Gpatch11 G patch domain-containing protein 11 in Mus musculus

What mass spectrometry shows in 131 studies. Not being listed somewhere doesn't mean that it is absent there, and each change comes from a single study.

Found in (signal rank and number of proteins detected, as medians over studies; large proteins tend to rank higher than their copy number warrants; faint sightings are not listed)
lung adenocarcinoma cells; no. 1400 of 5500 (1 study)
late 1-cell embryo; no. 2200 of 5200 (2 studies, 2100 to 2200)
cytotoxic T cells; no. 2400 of 5700 (2 studies, 720 to 4000)
retina; no. 2100 of 4600 (6 studies, 950 to 2700)
MII oocytes; no. 2400 of 5200 (2 studies, 2000 to 2800)
hepatoma cells; no. 3200 of 8600 (1 study)
spermatocytes; no. 2900 of 7000 (1 study)
marginal zone B cells; no. 2500 of 4900 (1 study)
kidney glomerulus; no. 3400 of 8800 (1 study)
splenic marginal zone B cells; no. 2500 of 4900 (1 study)
T cells; no. 2800 of 5700 (2 studies, 1900 to 3700)
glomerulus; no. 3400 of 7400 (2 studies, 2400 to 4300)
neural retina; no. 3100 of 6200 (2 studies, 2800 to 3400)
spermatogonia; no. 3000 of 5900 (2 studies, 2500 to 3600)
mast cells; no. 3200 of 6600 (1 study)
pancreatic islets; no. 3700 of 8400 (3 studies, 3200 to 4400)
thymus; no. 3600 of 8000 (1 study)
Th17 cells; no. 3200 of 6000 (1 study)
Hepa 1-6 cells; no. 3600 of 7800 (1 study)
NIH-3T3 cells; no. 3400 of 6800 (2 studies, 3100 to 3700)
MutuDC cells; no. 3300 of 6400 (1 study)
cortical neurons; no. 3500 of 6900 (3 studies, 3000 to 3700)
testis; no. 3800 of 7800 (4 studies, 2700 to 4500)
oocytes; no. 2900 of 4700 (2 studies, 2400 to 3400)
hepatocytes; no. 3300 of 5900 (2 studies, 2100 to 4500)
pluripotent stem cells; no. 3600 of 7000 (1 study)
blastocyst; no. 3100 of 5200 (2 studies, 2800 to 3400)
primary myoblasts; no. 3400 of 6000 (1 study)
muscle stem cells; no. 3400 of 5900 (2 studies, 2500 to 4300)
natural killer cells; no. 3100 of 4600 (1 study)
CD4+ T cells; no. 3800 of 7100 (4 studies, 3100 to 5300)
Th2 cells; no. 3800 of 7200 (1 study)
late 2-cell embryo; no. 3300 of 5200 (2 studies, 3000 to 3600)
neuroblastoma tumor; no. 4100 of 8200 (2 studies, 2800 to 5500)
pancreatic cancer cells; no. 3900 of 7100 (1 study)
peritoneal exudate cells; no. 3200 of 4700 (1 study)
round spermatids; no. 3900 of 7000 (1 study)
CD8+ T cells; no. 3900 of 7000 (6 studies, 2700 to 5100)
leukemia stem cells; no. 3700 of 6100 (2 studies, 2000 to 5400)
intestine; no. 4200 of 7800 (2 studies, 3200 to 5200)
B cells; no. 3700 of 6000 (3 studies, 2000 to 4200)
small intestine; no. 3400 of 5200 (1 study)
spleen B cells; no. 3700 of 5900 (2 studies, 3200 to 4200)
embryonic stem cells; no. 3500 of 5200 (9 studies, middle half 3200 to 3700)
glomeruli; no. 4800 of 9700 (1 study)
pancreatic cancer organoids; no. 3500 of 5100 (1 study)
blood myeloid cells; no. 3800 of 6000 (1 study)
IMG microglial cells; no. 4300 of 7700 (2 studies, 4300 to 4400)
femur; no. 3900 of 6200 (1 study)
bone marrow-derived macrophages; no. 4200 of 7100 (4 studies, 3500 to 4500)
tenocytes; no. 3900 of 6200 (1 study)
BV-2 cells; no. 4200 of 7100 (2 studies, 3400 to 5000)
Neuro-2a cells; no. 4300 of 7200 (2 studies, 3300 to 5300)
skin fibroblasts; no. 3700 of 5400 (1 study)
cerebellum; no. 4100 of 6700 (2 studies, 3700 to 4600)
pancreas; no. 4500 of 7900 (1 study)
embryonic fibroblasts; no. 4300 of 6900 (8 studies, middle half 4100 to 4400)
colon epithelium (Mus musculus with Citrobacter rodentium); no. 4100 of 6300 (1 study)
bone marrow inflammatory monocytes; no. 4300 of 6700 (1 study)
ovary; no. 4700 of 7900 (1 study)
peritoneal macrophages; no. 4400 of 6800 (1 study)
lymph node T cells; no. 4500 of 7000 (1 study)
blood progenitor cells; no. 4900 of 8300 (1 study)
brain endothelial cells; no. 4700 of 7200 (1 study)
colon epithelial cells; no. 4600 of 6800 (1 study)
fibroblasts; no. 5000 of 7900 (1 study)
spleen; no. 5200 of 8200 (6 studies, 3800 to 5600)
striatum; no. 5100 of 7700 (2 studies, 4400 to 5800)
podocytes; no. 5100 of 7400 (1 study)
spinal cord macrophages; no. 5400 of 8400 (1 study)
brain; no. 6300 of 9400 (3 studies, 2600 to 6600)

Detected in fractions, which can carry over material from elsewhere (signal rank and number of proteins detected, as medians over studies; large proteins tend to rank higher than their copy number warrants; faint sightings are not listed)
mesothelial cells, cytosol; no. 1200 of 4200 (1 study)

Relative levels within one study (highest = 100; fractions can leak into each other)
late 1-cell embryo 100, MII oocytes 72, blastocyst 64, late 2-cell embryo 62, down to 8-cell embryo 41

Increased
Acly shRNA knockdown vs control, in mouse C3H10T1/2 cells: 1.7x (n=3)
Beng50 vs untreated, wild-type cells, in cultured mouse cells with wild-type ZNG1: 1.9x (n=4)
wild-type Citrobacter rodentium infection vs uninfected, in intestinal epithelial cells isolated from the colon of mice: 1.7x (n=2)
homozygous Gpatch11 exon 4 deletion mutant vs wild type, in retina of Gpatch11 wild-type and mutant mice, total lysate (input): 1.8x (n=4)
8 weeks vs 4 weeks of age, in spleen of C57BL/6J mice: 1.6x (n=10)

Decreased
LPS + IL-4 stimulation vs naive, in primary B cells from mouse lymph nodes, activated in culture: 3.4x (n=3)
activated vs naive, in primary B cells from mouse lymph nodes: 2.7x (n=3)
LPS and IL-4 (24 h) vs naive, in CD19+ B cells sorted from lymph nodes of adult C57BL/6 mice: 1.5x (n=3)
anti-CD40 + IL-4 (40 h) vs naive, in B cells purified from lymph nodes of adult C57BL/6 mice: 2.5x (n=3)
anti-IgM (40 h) vs naive, in B cells purified from lymph nodes of adult C57BL/6 mice: 1.6x (n=3)
anti-IgM + anti-CD40 (40 h) vs naive, in B cells purified from lymph nodes of adult C57BL/6 mice: 1.9x (n=3)
anti-IgM + anti-CD40 + IL-4 (40 h) vs naive, in B cells purified from lymph nodes of adult C57BL/6 mice: 2.4x (n=3)
anti-IgM + IL-4 (40 h) vs naive, in B cells purified from lymph nodes of adult C57BL/6 mice: 2.6x (n=3)
CD3/CD28 stimulation for 48 h vs not stimulated, Foxk1 knockout, in CD8+ T cells from wild-type mice: 1.8x (n=4)
CYLD-deficient vs wild-type, day 3 of reprogramming, in mouse embryonic fibroblasts and early iPSC colonies during reprogramming with Yamanaka factors: quantified only in WT day 3 (n=3)
CYLD-deficient vs wild-type, day 4 of reprogramming, in mouse embryonic fibroblasts and early iPSC colonies during reprogramming with Yamanaka factors: 1.8x (n=3)
72 h vs 0 h, in mouse embryonic stem cell-derived gastruloids: 1.6x (n=3)
late 2-cell embryo vs late 1-cell embryo, in mouse oocytes and preimplantation embryos: 1.6x (n=3)
poly(I:C) (10 µg/ml, 24 h) vs untrained, in macrophages differentiated in culture from mouse Hoxb8 progenitors with M-CSF: 1.6x (n=4)
postnatal day 10 vs day 5, in oocytes isolated from mouse ovaries: 1.8x (n=6)
postnatal day 15 vs day 10, in oocytes isolated from mouse ovaries: 2.2x (n=6)
early pachytene vs zygotene spermatocytes, in sorted male germ cells from mouse testis: 1.8x (n=3)

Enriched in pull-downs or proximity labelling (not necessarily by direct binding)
HA-IKZF1 wild-type pull-down vs control cells pull-down, in anti-HA pull-downs from mouse B3 pre-B cells: quantified only in IKZF1 wild type (n=3)

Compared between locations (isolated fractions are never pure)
nucleus vs whole cell input, in mouse neural stem cells: 1.6x higher (n=4)